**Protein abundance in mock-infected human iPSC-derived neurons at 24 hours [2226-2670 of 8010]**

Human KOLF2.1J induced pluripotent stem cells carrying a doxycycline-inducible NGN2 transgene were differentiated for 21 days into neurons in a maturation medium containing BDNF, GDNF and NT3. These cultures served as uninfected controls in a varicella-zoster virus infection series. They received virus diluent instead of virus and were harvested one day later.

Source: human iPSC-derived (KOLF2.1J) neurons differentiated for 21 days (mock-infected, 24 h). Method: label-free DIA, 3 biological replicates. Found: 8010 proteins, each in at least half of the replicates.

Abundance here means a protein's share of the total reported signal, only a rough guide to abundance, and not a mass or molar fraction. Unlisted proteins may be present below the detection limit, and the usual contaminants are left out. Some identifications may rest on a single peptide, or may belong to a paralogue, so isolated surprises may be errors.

2226. CPEB4 [Q17RY0] — 41 ppm
2227. NQO2 [P16083] — 41 ppm
2228. CLPB [Q9H078] — 41 ppm
2229. NUP93 [Q8N1F7] — 41 ppm
2230. STK3/STK4 [Q13188] — 41 ppm
2231. TRNT1 [Q96Q11] — 41 ppm
2232. TXNDC9 [O14530] — 40 ppm
2233. AK2 [P54819] — 40 ppm
2234. OCRL [Q01968] — 40 ppm
2235. RMDN3 [Q96TC7] — 40 ppm
2236. UBLCP1 [Q8WVY7] — 40 ppm
2237. CHD2 [O14647] — 40 ppm
2238. SAMHD1 [Q9Y3Z3] — 40 ppm
2239. USP15 [Q9Y4E8] — 40 ppm
2240. POLR2C [P19387] — 40 ppm
2241. CHN1 [P15882] — 40 ppm
2242. ATP5F1D [P30049] — 40 ppm
2243. GALNT2 [Q10471] — 40 ppm
2244. ARMCX1 [Q9P291] — 40 ppm
2245. NAA10 [P41227] — 40 ppm
2246. ATP13A1 [Q9HD20] — 40 ppm
2247. MRPL55 [Q7Z7F7] — 40 ppm
2248. MRPL39 [Q9NYK5] — 40 ppm
2249. CYGB [Q8WWM9] — 40 ppm
2250. CHCHD3 [Q9NX63] — 40 ppm
2251. PRKAA1 [Q13131] — 40 ppm
2252. CAMSAP1 [Q5T5Y3] — 40 ppm
2253. PRKAG2/PRKAG1 [Q9UGJ0] — 40 ppm
2254. CAMK1D [Q8IU85] — 40 ppm
2255. PITRM1 [Q5JRX3] — 40 ppm
2256. ZFR [Q96KR1] — 40 ppm
2257. KIF13A/KIF13B [Q9H1H9] — 40 ppm
2258. SMC3 [Q9UQE7] — 40 ppm
2259. SCYL2 [Q6P3W7] — 40 ppm
2260. ACBD3 [Q9H3P7] — 40 ppm
2261. FRK [P42685] — 40 ppm
2262. TCERG1 [O14776] — 40 ppm
2263. WASL [O00401] — 40 ppm
2264. RBM17 [Q96I25] — 40 ppm
2265. PDXDC2P/PDXDC1 [Q6P474] — 40 ppm
2266. PTPN23 [Q9H3S7] — 40 ppm
2267. SLC5A7 [Q9GZV3] — 40 ppm
2268. ABCF1 [Q8NE71] — 40 ppm
2269. BCL7B/BCL7C/BCL7A [Q9BQE9] — 40 ppm
2270. DAP3 [P51398] — 40 ppm
2271. PREB [Q9HCU5] — 40 ppm
2272. WDR44 [Q5JSH3] — 39 ppm
2273. NDUFS8 [O00217] — 39 ppm
2274. STRN [O43815] — 39 ppm
2275. CHID1 [Q9BWS9] — 39 ppm
2276. NAA50 [Q9GZZ1] — 39 ppm
2277. PRDX4 [Q13162] — 39 ppm
2278. CARMIL2 [Q6F5E8] — 39 ppm
2279. NUDT2 [P50583] — 39 ppm
2280. NACAD [O15069] — 39 ppm
2281. MRPS5 [P82675] — 39 ppm
2282. CSNK1G2/CSNK1G1/CSNK1G3 [P78368] — 39 ppm
2283. ADAM10 [O14672] — 39 ppm
2284. TTYH3 [Q9C0H2] — 39 ppm
2285. RTRAF [Q9Y224] — 39 ppm
2286. CLVS2 [Q5SYC1] — 39 ppm
2287. DGUOK [Q16854] — 39 ppm
2288. GSN [P06396] — 39 ppm
2289. CHMP6 [Q96FZ7] — 39 ppm
2290. FLAD1 [Q8NFF5] — 39 ppm
2291. SRI [P30626] — 39 ppm
2292. HIBADH [P31937] — 39 ppm
2293. SDF2 [Q99470] — 39 ppm
2294. GCDH [Q92947] — 39 ppm
2295. RMDN1 [Q96DB5] — 39 ppm
2296. SACS [Q9NZJ4] — 39 ppm
2297. ANK3 [Q12955] — 39 ppm
2298. SUMO1/SUMO1P1 [P63165] — 39 ppm
2299. ASS1 [P00966] — 39 ppm
2300. USP47 [Q96K76] — 39 ppm
2301. ATP8A2 [Q9NTI2] — 39 ppm
2302. LRPAP1 [P30533] — 39 ppm
2303. EMD [P50402] — 39 ppm
2304. DCAKD [Q8WVC6] — 39 ppm
2305. UNC5C [O95185] — 38 ppm
2306. MAPK12 [P53778] — 38 ppm
2307. ARID3B [Q8IVW6] — 38 ppm
2308. PITPNM1 [O00562] — 38 ppm
2309. REPS1 [Q96D71] — 38 ppm
2310. TRAPPC1 [Q9Y5R8] — 38 ppm
2311. TP53I3 [Q53FA7] — 38 ppm
2312. SNRNP27 [Q8WVK2] — 38 ppm
2313. CTIF [O43310] — 38 ppm
2314. NTPCR [Q9BSD7] — 38 ppm
2315. EI24 [O14681] — 38 ppm
2316. ARMC1 [Q9NVT9] — 38 ppm
2317. MRPS10 [P82664] — 38 ppm
2318. WASHC5 [Q12768] — 38 ppm
2319. PCK2 [Q16822] — 38 ppm
2320. RPLP1 [P05386] — 38 ppm
2321. RAP1GAP2 [Q684P5] — 38 ppm
2322. PPFIA2 [O75334] — 38 ppm
2323. MT-ND2 [P03891] — 38 ppm
2324. RAP1GAP [P47736] — 38 ppm
2325. DBT [P11182] — 38 ppm
2326. ZNF638 [Q14966] — 38 ppm
2327. NDUFC2 [O95298] — 38 ppm
2328. PRPF31 [Q8WWY3] — 38 ppm
2329. DAB2IP [Q5VWQ8] — 38 ppm
2330. VPS13A [Q96RL7] — 38 ppm
2331. SNRNP40 [Q96DI7] — 38 ppm
2332. OLFM1 [Q99784] — 38 ppm
2333. EMC3 [Q9P0I2] — 38 ppm
2334. GSTZ1 [O43708] — 38 ppm
2335. NSUN2 [Q08J23] — 38 ppm
2336. IDH3G [P51553] — 38 ppm
2337. VPS13C [Q709C8] — 38 ppm
2338. OCIAD1 [Q9NX40] — 38 ppm
2339. PIP4K2A [P48426] — 38 ppm
2340. TMEM205 [Q6UW68] — 38 ppm
2341. MANF [P55145] — 38 ppm
2342. SUOX [P51687] — 38 ppm
2343. GFPT1 [Q06210] — 38 ppm
2344. BANF1 [O75531] — 38 ppm
2345. FNTB [P49356] — 38 ppm
2346. UBXN6 [Q9BZV1] — 38 ppm
2347. MRPS7 [Q9Y2R9] — 38 ppm
2348. FERMT2/FERMT1 [Q96AC1] — 37 ppm
2349. MFSD10 [Q14728] — 37 ppm
2350. RUFY2 [Q8WXA3] — 37 ppm
2351. IAH1 [Q2TAA2] — 37 ppm
2352. SSR3 [Q9UNL2] — 37 ppm
2353. MRPL38 [Q96DV4] — 37 ppm
2354. MSI1 [O43347] — 37 ppm
2355. C11orf54 [Q9H0W9] — 37 ppm
2356. SYN3 [O14994] — 37 ppm
2357. DCBLD2 [Q96PD2] — 37 ppm
2358. TXLNA [P40222] — 37 ppm
2359. TBCE [Q15813] — 37 ppm
2360. KDM1A [O60341] — 37 ppm
2361. MRRF [Q96E11] — 37 ppm
2362. HERC4 [Q5GLZ8] — 37 ppm
2363. SON [P18583] — 37 ppm
2364. SYN2 [Q92777] — 37 ppm
2365. TRAPPC5 [Q8IUR0] — 37 ppm
2366. PSPH [P78330] — 37 ppm
2367. PTBP1 [P26599] — 37 ppm
2368. CAPNS2/CAPNS1 [Q96L46] — 37 ppm
2369. PSD2 [Q9BQI7] — 37 ppm
2370. MRPL15 [Q9P015] — 37 ppm
2371. PEX11B [O96011] — 37 ppm
2372. UPF2 [Q9HAU5] — 37 ppm
2373. PWP1 [Q13610] — 37 ppm
2374. TOR1AIP1 [Q5JTV8] — 37 ppm
2375. PLCL2 [Q9UPR0] — 37 ppm
2376. SLC8A2 [Q9UPR5] — 37 ppm
2377. MB21D2 [Q8IYB1] — 37 ppm
2378. PRMT2 [P55345] — 37 ppm
2379. EXOC6B [Q9Y2D4] — 37 ppm
2380. TMEM256 [Q8N2U0] — 37 ppm
2381. SRGAP1/SRGAP2B [Q7Z6B7] — 37 ppm
2382. LRRFIP2 [Q9Y608] — 37 ppm
2383. STK24/STK26 [Q9Y6E0] — 37 ppm
2384. NUDT4B/NUDT4 [A0A024RBG1] — 37 ppm
2385. CDC42EP4 [Q9H3Q1] — 37 ppm
2386. UBXN1 [Q04323] — 37 ppm
2387. TMX2 [Q9Y320] — 37 ppm
2388. EIF2B2 [P49770] — 37 ppm
2389. HBS1L [Q9Y450] — 37 ppm
2390. SH2B2 [O14492] — 37 ppm
2391. SEC13 [P55735] — 37 ppm
2392. CCAR1 [Q8IX12] — 37 ppm
2393. PPP6R3 [Q5H9R7] — 37 ppm
2394. NCBP2 [P52298] — 37 ppm
2395. TRAPPC3 [O43617] — 36 ppm
2396. GBA1 [P04062] — 36 ppm
2397. PLXNB1 [O43157] — 36 ppm
2398. PGAP1 [Q75T13] — 36 ppm
2399. ITGA7 [Q13683] — 36 ppm
2400. PLEKHA5 [Q9HAU0] — 36 ppm
2401. TOMM40L [Q969M1] — 36 ppm
2402. CSRP1 [P21291] — 36 ppm
2403. ITM2B [Q9Y287] — 36 ppm
2404. ME3 [Q16798] — 36 ppm
2405. PRKAR1A [P10644] — 36 ppm
2406. PTP4A1 [Q93096] — 36 ppm
2407. PYCR2 [Q96C36] — 36 ppm
2408. AAGAB [Q6PD74] — 36 ppm
2409. RIMS2 [Q9UQ26] — 36 ppm
2410. TRIM36 [Q9NQ86] — 36 ppm
2411. NARS2 [Q96I59] — 36 ppm
2412. ARHGEF12 [Q9NZN5] — 36 ppm
2413. MPP3 [Q13368] — 36 ppm
2414. UBE4B [O95155] — 36 ppm
2415. CLTA [P09496] — 36 ppm
2416. PIP4P2 [Q8N4L2] — 36 ppm
2417. TUBG1 [P23258] — 36 ppm
2418. TRIM71 [Q2Q1W2] — 36 ppm
2419. TSPAN18 [Q96SJ8] — 36 ppm
2420. GORASP2 [Q9H8Y8] — 36 ppm
2421. TNIK [Q9UKE5] — 36 ppm
2422. EVL [Q9UI08] — 36 ppm
2423. RUSF1 [Q96GQ5] — 36 ppm
2424. TIA1 [P31483] — 36 ppm
2425. TKFC [Q3LXA3] — 36 ppm
2426. KATNB1 [Q9BVA0] — 36 ppm
2427. JAM3 [Q9BX67] — 36 ppm
2428. THUMPD1 [Q9NXG2] — 36 ppm
2429. ZNF326 [Q5BKZ1] — 36 ppm
2430. EIF2A [Q9BY44] — 36 ppm
2431. USP12 [O75317] — 36 ppm
2432. SCYL1 [Q96KG9] — 36 ppm
2433. MTMR9 [Q96QG7] — 36 ppm
2434. FAM117B [Q6P1L5] — 36 ppm
2435. RRAGA/RRAGB [Q7L523] — 36 ppm
2436. RPA3 [P35244] — 36 ppm
2437. ERI3 [O43414] — 36 ppm
2438. PXN [P49023] — 36 ppm
2439. FIP1L1 [Q6UN15] — 36 ppm
2440. MTMR1 [Q13613] — 36 ppm
2441. BCL2L13 [Q9BXK5] — 36 ppm
2442. MRPL46 [Q9H2W6] — 36 ppm
2443. TOM1 [O60784] — 36 ppm
2444. DAPK1 [P53355] — 35 ppm
2445. PELP1 [Q8IZL8] — 35 ppm
2446. ENO3 [P13929] — 35 ppm
2447. TEX10 [Q9NXF1] — 35 ppm
2448. COPS8 [Q99627] — 35 ppm
2449. ZC3H15 [Q8WU90] — 35 ppm
2450. PTCD3 [Q96EY7] — 35 ppm
2451. SORCS2 [Q96PQ0] — 35 ppm
2452. NECTIN2 [Q92692] — 35 ppm
2453. PCDHA3/PCDHA7/PCDHA6/… [Q9Y5H8] — 35 ppm
2454. NECAB2 [Q7Z6G3] — 35 ppm
2455. SAMD14 [Q8IZD0] — 35 ppm
2456. TTC9 [Q92623] — 35 ppm
2457. TDRKH [Q9Y2W6] — 35 ppm
2458. COX20 [Q5RI15] — 35 ppm
2459. EXOC1 [Q9NV70] — 35 ppm
2460. CAMSAP3 [Q9P1Y5] — 35 ppm
2461. NDUFAF4 [Q9P032] — 35 ppm
2462. TRIQK [Q629K1] — 35 ppm
2463. ZFYVE1 [Q9HBF4] — 35 ppm
2464. ARL15 [Q9NXU5] — 35 ppm
2465. CC2D1A [Q6P1N0] — 35 ppm
2466. NUDT16 [Q96DE0] — 35 ppm
2467. PC [P11498] — 35 ppm
2468. HIP1R [O75146] — 35 ppm
2469. MT-ND5 [P03915] — 35 ppm
2470. MDGA1 [Q8NFP4] — 35 ppm
2471. STK32C [Q86UX6] — 35 ppm
2472. GOLT1B [Q9Y3E0] — 35 ppm
2473. CHMP1B [Q7LBR1] — 35 ppm
2474. CNPY2 [Q9Y2B0] — 35 ppm
2475. MAP4K5 [Q9Y4K4] — 35 ppm
2476. AMER2 [Q8N7J2] — 35 ppm
2477. CD63 [P08962] — 35 ppm
2478. PSMD10 [O75832] — 35 ppm
2479. MCCC2 [Q9HCC0] — 35 ppm
2480. COA7 [Q96BR5] — 35 ppm
2481. MCAM [P43121] — 35 ppm
2482. AUH [Q13825] — 35 ppm
2483. FAAH [O00519] — 35 ppm
2484. GYS1 [P13807] — 35 ppm
2485. SRP19 [P09132] — 35 ppm
2486. CHMP7 [Q8WUX9] — 35 ppm
2487. NDUFAF2 [Q8N183] — 35 ppm
2488. NDRG1 [Q92597] — 35 ppm
2489. PLCD1 [P51178] — 35 ppm
2490. MRPS16 [Q9Y3D3] — 35 ppm
2491. FECH [P22830] — 34 ppm
2492. DDX46 [Q7L014] — 34 ppm
2493. SLC7A6 [Q92536] — 34 ppm
2494. TAF15 [Q92804] — 34 ppm
2495. UCHL3 [P15374] — 34 ppm
2496. TPR [P12270] — 34 ppm
2497. EEFSEC [P57772] — 34 ppm
2498. DOCK3 [Q8IZD9] — 34 ppm
2499. MRPL13 [Q9BYD1] — 34 ppm
2500. SELENOT [P62341] — 34 ppm
2501. TBCEL [Q5QJ74] — 34 ppm
2502. AP5Z1 [O43299] — 34 ppm
2503. ASPSCR1 [Q9BZE9] — 34 ppm
2504. BPNT2 [Q9NX62] — 34 ppm
2505. SURF1 [Q15526] — 34 ppm
2506. RP2 [O75695] — 34 ppm
2507. GGA3 [Q9NZ52] — 34 ppm
2508. LIN7A [O14910] — 34 ppm
2509. RBM3 [P98179] — 34 ppm
2510. HTATSF1 [O43719] — 34 ppm
2511. ALG9 [Q9H6U8] — 34 ppm
2512. CLINT1 [Q14677] — 34 ppm
2513. PLEKHD1 [A6NEE1] — 34 ppm
2514. PDE4B [Q07343] — 34 ppm
2515. GOLGA2 [Q08379] — 34 ppm
2516. MRPS23 [Q9Y3D9] — 34 ppm
2517. XRN2 [Q9H0D6] — 34 ppm
2518. SLC38A1 [Q9H2H9] — 34 ppm
2519. SNRPB2 [P08579] — 34 ppm
2520. GLUL [P15104] — 34 ppm
2521. MRPL3 [P09001] — 34 ppm
2522. PTS [Q03393] — 34 ppm
2523. FAHD2A/FAHD2B [Q96GK7] — 34 ppm
2524. RALGAPA1 [Q6GYQ0] — 34 ppm
2525. PDPK1 [O15530] — 34 ppm
2526. NUP155 [O75694] — 34 ppm
2527. MPRIP [Q6WCQ1] — 34 ppm
2528. RFK [Q969G6] — 34 ppm
2529. PTMA [P06454] — 34 ppm
2530. RAPGEF1 [Q13905] — 34 ppm
2531. SPOCK3 [Q9BQ16] — 34 ppm
2532. HTRA3/HTRA2 [P83110] — 34 ppm
2533. NAT14 [Q8WUY8] — 34 ppm
2534. SAFB2 [Q14151] — 33 ppm
2535. MFGE8 [Q08431] — 33 ppm
2536. UBE2G1 [P62253] — 33 ppm
2537. PPP4R1 [Q8TF05] — 33 ppm
2538. KSR2/KSR1 [Q6VAB6] — 33 ppm
2539. CCZ1B/CCZ1 [P86790] — 33 ppm
2540. NDUFAB1 [O14561] — 33 ppm
2541. CHMP3 [Q9Y3E7] — 33 ppm
2542. PDK1 [Q15118] — 33 ppm
2543. DDX23 [Q9BUQ8] — 33 ppm
2544. PPIF [P30405] — 33 ppm
2545. AHCYL1 [O43865] — 33 ppm
2546. USP22 [Q9UPT9] — 33 ppm
2547. ACADSB [P45954] — 33 ppm
2548. PALLD [Q8WX93] — 33 ppm
2549. OSBPL11 [Q9BXB4] — 33 ppm
2550. C2CD4C [Q8TF44] — 33 ppm
2551. MRPL54 [Q6P161] — 33 ppm
2552. YLPM1 [P49750] — 33 ppm
2553. UQCC1 [Q9NVA1] — 33 ppm
2554. NUDCD2 [Q8WVJ2] — 33 ppm
2555. COX6B1 [P14854] — 33 ppm
2556. RNF214 [Q8ND24] — 33 ppm
2557. BCAR1 [P56945] — 33 ppm
2558. LBR [Q14739] — 33 ppm
2559. BCKDHA [P12694] — 33 ppm
2560. NHP2 [Q9NX24] — 33 ppm
2561. RAP2B [P61225] — 33 ppm
2562. TIMM17B [O60830] — 33 ppm
2563. R3HCC1 [Q9Y3T6] — 33 ppm
2564. XRCC1 [P18887] — 33 ppm
2565. CLGN [O14967] — 33 ppm
2566. GABBR2 [O75899] — 33 ppm
2567. LMAN2L [Q9H0V9] — 33 ppm
2568. MAT2B [Q9NZL9] — 33 ppm
2569. VPS53 [Q5VIR6] — 33 ppm
2570. OPA3 [Q9H6K4] — 33 ppm
2571. MRPS33 [Q9Y291] — 33 ppm
2572. PRCP [P42785] — 33 ppm
2573. AARS2 [Q5JTZ9] — 33 ppm
2574. ITGA9 [Q13797] — 33 ppm
2575. PRTFDC1 [Q9NRG1] — 33 ppm
2576. SEC23IP [Q9Y6Y8] — 33 ppm
2577. MEX3B/MEX3C/MEX3D/… [Q6ZN04] — 33 ppm
2578. VPS26C [O14972] — 33 ppm
2579. WASF3 [Q9UPY6] — 33 ppm
2580. SNX9 [Q9Y5X1] — 33 ppm
2581. METAP2 [P50579] — 33 ppm
2582. ARSB [P15848] — 33 ppm
2583. RHOT2 [Q8IXI1] — 33 ppm
2584. MRPL4 [Q9BYD3] — 33 ppm
2585. PDE10A [Q9Y233] — 33 ppm
2586. SLC44A2 [Q8IWA5] — 33 ppm
2587. ANKS1A [Q92625] — 32 ppm
2588. SCRN3 [Q0VDG4] — 32 ppm
2589. FABP6 [P51161] — 32 ppm
2590. CRBN [Q96SW2] — 32 ppm
2591. PI4K2A [Q9BTU6] — 32 ppm
2592. GET1 [O00258] — 32 ppm
2593. WASHC4 [Q2M389] — 32 ppm
2594. PFDN4 [Q9NQP4] — 32 ppm
2595. SVBP [Q8N300] — 32 ppm
2596. MRPS25 [P82663] — 32 ppm
2597. CNTNAP5 [Q8WYK1] — 32 ppm
2598. FBXO22 [Q8NEZ5] — 32 ppm
2599. RAPGEF3/RAPGEF4 [O95398] — 32 ppm
2600. QTRT1 [Q9BXR0] — 32 ppm
2601. ADAP1 [O75689] — 32 ppm
2602. ARMCX2 [Q7L311] — 32 ppm
2603. UNC13B [O14795] — 32 ppm
2604. PEX5L [Q8IYB4] — 32 ppm
2605. MRPL9 [Q9BYD2] — 32 ppm
2606. UBASH3A [P57075] — 32 ppm
2607. NXF1 [Q9UBU9] — 32 ppm
2608. VAV3 [Q9UKW4] — 32 ppm
2609. MRPS27 [Q92552] — 32 ppm
2610. DNAJC13 [O75165] — 32 ppm
2611. DNAJB5 [O75953] — 32 ppm
2612. RMC1 [Q96DM3] — 32 ppm
2613. MRPL34 [Q9BQ48] — 32 ppm
2614. SPOCK2 [Q92563] — 32 ppm
2615. ATXN3 [P54252] — 32 ppm
2616. MTHFD2 [P13995] — 32 ppm
2617. TMEM160 [Q9NX00] — 32 ppm
2618. TMEM70 [Q9BUB7] — 32 ppm
2619. TMLHE [Q9NVH6] — 32 ppm
2620. OSGEP [Q9NPF4] — 32 ppm
2621. PTK2 [Q05397] — 32 ppm
2622. OXA1L [Q15070] — 32 ppm
2623. MAGI1 [Q96QZ7] — 32 ppm
2624. LDAH [Q9H6V9] — 32 ppm
2625. CNN2 [Q99439] — 32 ppm
2626. TJP1 [Q07157] — 32 ppm
2627. LCLAT1 [Q6UWP7] — 32 ppm
2628. NTMT1 [Q9BV86] — 32 ppm
2629. IFIT5 [Q13325] — 32 ppm
2630. PDE1B [Q01064] — 32 ppm
2631. ZRANB2 [O95218] — 32 ppm
2632. FAM3C [Q92520] — 32 ppm
2633. APPL1 [Q9UKG1] — 32 ppm
2634. VPS33B [Q9H267] — 32 ppm
2635. ADGRL2 [O95490] — 32 ppm
2636. ALK [Q9UM73] — 32 ppm
2637. ITPK1 [Q13572] — 32 ppm
2638. SCG2 [P13521] — 32 ppm
2639. SRPK2 [P78362] — 32 ppm
2640. AGRN [O00468] — 32 ppm
2641. SPCS1 [Q9Y6A9] — 32 ppm
2642. MRPL44 [Q9H9J2] — 32 ppm
2643. BABAM2 [Q9NXR7] — 32 ppm
2644. UBP1 [Q9NZI7] — 32 ppm
2645. LAS1L [Q9Y4W2] — 32 ppm
2646. SERPINI1 [Q99574] — 32 ppm
2647. YIF1B [Q5BJH7] — 32 ppm
2648. GLMN [Q92990] — 32 ppm
2649. B3GAT2/B3GAT3 [Q9NPZ5] — 32 ppm
2650. SLC12A5 [Q9H2X9] — 32 ppm
2651. EIF2AK2 [P19525] — 32 ppm
2652. CELF4 [Q9BZC1] — 31 ppm
2653. RALBP1 [Q15311] — 31 ppm
2654. PLA2G15 [Q8NCC3] — 31 ppm
2655. PICK1 [Q9NRD5] — 31 ppm
2656. RBM12B [Q8IXT5] — 31 ppm
2657. ARRB2 [P32121] — 31 ppm
2658. GAR1 [Q9NY12] — 31 ppm
2659. GBE1 [Q04446] — 31 ppm
2660. ATPAF2 [Q8N5M1] — 31 ppm
2661. NUP160 [Q12769] — 31 ppm
2662. APBA1/APBA2 [Q02410] — 31 ppm
2663. HCCS [P53701] — 31 ppm
2664. GRSF1 [Q12849] — 31 ppm
2665. NAPG [Q99747] — 31 ppm
2666. TCEAL2 [Q9H3H9] — 31 ppm
2667. BCKDHB [P21953] — 31 ppm
2668. ARL4C [P56559] — 31 ppm
2669. CTSL [P07711] — 31 ppm
2670. RPRD1B [Q9NQG5] — 31 ppm